Serum polar metabolites in human ulcerative colitis compared with non-IBD controls

Serum from adults with ulcerative colitis was compared with serum from non-IBD adults who were having colonoscopy. Ulcerative colitis is a chronic inflammation confined to the colonic mucosa. Polar metabolites were measured by untargeted reversed-phase LC-MS/MS in positive ion mode.

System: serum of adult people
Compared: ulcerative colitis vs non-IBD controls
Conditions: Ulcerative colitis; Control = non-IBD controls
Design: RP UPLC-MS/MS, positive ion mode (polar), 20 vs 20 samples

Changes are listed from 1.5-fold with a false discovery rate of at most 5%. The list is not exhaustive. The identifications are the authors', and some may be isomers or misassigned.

Of 131 compounds tested, 1 was higher and 1 lower in “Ulcerative colitis” than in “Control”.

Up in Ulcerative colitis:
Glycerol 3-phosphate: 1.8×, 20/20 agree, q=0.008.

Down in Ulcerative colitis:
Ergothioneine: 3.1×, 17/20 agree, q=0.008.

Two compounds pass the test for a difference. Ergothioneine is lower and glycerol 3-phosphate is higher. Ergothioneine comes from the diet, mainly mushrooms, and enters cells through the OCTN1 transporter, which is encoded in a region genetically linked to IBD risk.